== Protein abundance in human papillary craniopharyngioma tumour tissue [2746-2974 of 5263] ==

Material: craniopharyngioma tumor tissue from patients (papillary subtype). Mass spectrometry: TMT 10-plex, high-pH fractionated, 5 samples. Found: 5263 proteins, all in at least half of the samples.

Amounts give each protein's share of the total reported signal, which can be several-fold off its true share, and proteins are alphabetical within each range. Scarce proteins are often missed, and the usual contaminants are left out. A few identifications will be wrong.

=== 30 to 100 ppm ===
* A0A0A1HAV6 – H.sapiens ras-related Hrab3B protein
* A0A0X9UWL5 – GCT-A5 light chain variable region
* A8K168 – Malic enzyme
* A8K243 – cDNA FLJ78172, highly similar to Homo sapiens butyrobetaine (gamma), 2-oxoglutarate dioxygenase (gamma-butyrobetaine hydroxylase) 1 (BBOX1), mRNA
* A8K2M4 – Transmembrane protease serine
* A8K800 – cDNA FLJ76924, highly similar to Homo sapiens brix domain containing 1 (BXDC1), mRNA
* A8K883 – cDNA FLJ77590, highly similar to Homo sapiens leucine rich repeat containing 1, mRNA
* A9UK01 – Rho GTPase activating protein
* ABCF2
* ALYREF
* ANKH
* AP3S1
* APOC4-APOC2
* APOM
* ARHGAP17
* ASMTL
* B2R6X8 – cDNA, FLJ93169, highly similar to Homo sapiens GPAA1P anchor attachment protein 1 homolog (yeast) (GPAA1), mRNA
* B2R815 – cDNA, FLJ93695, highly similar to Homo sapiens serpin peptidase inhibitor, clade A (alpha-1 antiproteinase, antitrypsin), member 4 (SERPINA4), mRNA
* B2R8N1 – cDNA, FLJ93976, highly similar to Homo sapiens COP9 homolog (COP9), mRNA
* B2R914 – Gap junction protein
* B2RCM5 – cDNA, FLJ96160, highly similar to Homo sapiens EGF-containing fibulin-like extracellular matrix protein 2 (EFEMP2), mRNA
* B2RDP6 – cDNA, FLJ96709, highly similar to Homo sapiens glutamate rich WD repeat protein GRWD (GRWD), mRNA
* B3KN09 – cDNA FLJ13173 fis, clone NT2RP3003831, highly similar to Endonuclease G-like 1 (EC 3.1.30.-)
* B3KNJ9 – cDNA FLJ14720 fis, clone NT2RP3001495, highly similar to WW domain-containing oxidoreductase (EC 1.1.1.-)
* B3KTN5 – cDNA FLJ38538 fis, clone HCHON2001407, highly similar to LanC-like protein 2
* B4DU44 – Involucrin
* B4DW34 – cDNA FLJ56798, highly similar to Acid sphingomyelinase-like phosphodiesterase 3b (EC 3.1.4.-)
* BMS1
* BOD1L1
* BRD3
* BRI3BP
* C1orf24
* CAPN5
* CARD19
* CAV2
* CBR4
* CD276
* CD82
* CELF1
* CFI
* CPSF2
* CRABP2
* CRTAC1
* CTNNBL1
* CUTA
* CYBRD1
* DAK
* DCAF7
* DHX29
* DMXL1
* DOCK2
* DOCK8
* DRG2
* DUSP14
* ECHDC2
* EDF1
* EIF2B4
* EIF6
* EPN1
* FCGBP
* FGL2
* GGCX
* GLT8D1
* GM2A
* GNAZ
* GNG7
* GOLGA7
* GPM6B
* GTF3C2
* GUSB
* hCG_1987383
* HDHD3
* HLA-DMB
* IBA57
* IDE
* ITGA5
* JCHAIN
* KCNAB2
* KIDINS220
* KPNA1
* LCN2
* LEMD3
* LGALS8
* LMF2
* LOC102724159
* LOC57146
* LSM4
* LSM6
* LSM7
* LTBP2
* MAGED2
* MAPK10
* MCAT
* MOB1B
* MPZL2
* MRPL27
* MRPS10
* MRPS16
* MTA1
* MTAP
* MYEF2
* NCOA5
* NDUFB8
* NPC2
* NUMB
* OAS3
* PAPSS1
* PDE4DIP
* PDPK1
* PFDN2
* PHKB
* PHLDB1
* PLEK
* POGLUT3
* PPP1R9B
* PRCP
* PTMS
* PUM1
* Q7Z4W7 – Rab-related GTP-binding protein
* QNG1
* RPL29
* RPL36A
* RRAGC
* S100A12
* SDR39U1
* SELENOH
* SHH
* SLC27A3
* SLC27A4
* SLC30A1
* SLC38A10
* SLC39A7
* STAM2
* STAMBP
* STING1
* SUGP2
* SUOX
* SYNE1
* SYP
* TAMM41
* TBL3
* TCEAL5
* TIMM10
* TMEM165
* TMEM87B
* TMLHE
* TRAPPC4
* TRIP6
* TUBB2B
* U2SURP
* UBAP2L
* UBLCP1
* V2-17
* WARS2
* WBP11
* WDR3
* ZNF709

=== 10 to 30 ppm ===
* A0A087WZ62 – Mannosyltransferase
* ABHD11
* ABHD14A-ACY1
* ABLIM1
* ABR
* ACSF2
* AKAP8
* ATAD1
* B2R665 – cDNA, FLJ92810, highly similar to Homo sapiens protein phosphatase 1G (formerly 2C), magnesium-dependent, gamma isoform (PPM1G), mRNA
* B2R9X3 – cDNA, FLJ94599, highly similar to Homo sapiens GDP-mannose 4,6-dehydratase (GMDS), mRNA
* B2RDT8 – cDNA, FLJ96764, highly similar to Homo sapiens sorting nexin 8 (SNX8), mRNA
* B3KNC3 – cDNA FLJ14222 fis, clone NT2RP3003992, highly similar to Nucleolar complex protein 2 homolog
* BAG5
* BLMH
* CCDC22
* CDIPT
* CEACAM1
* CLIP1
* EBNA1BP2
* EPHA2
* FCGR1A
* FREP1
* GAS6
* GCDH
* GIT2
* GMFB
* GNA12
* GTPBP1
* H1-1
* HEBP2
* HYCC1
* ITFG1
* ITPR1
* LPGAT1
* LRRFIP2
* MRPL38
* MRPS23
* NAXD
* NDUFAF6
* NECTIN2
* NEDD8-MDP1
* NSUN4
* NT5DC2
* NUP214
* NXF1
* PADI4
* PARD6G
* PDCD10
* PDK2
* POF1B
* POGLUT1
* PSMB6
* PTPRF
* PVR
* Q7Z517 – Transgelin
* QKI
* RABGGTA
* RBM3
* RRAGA
* SARAF
* SFRS4
* SFXN5
* SLC4A4
* SMAD2
* SMDT1
* SRPK1
* STAT2
* SYT1
* TLR3
* TSTD1
* VPS36
* XAB2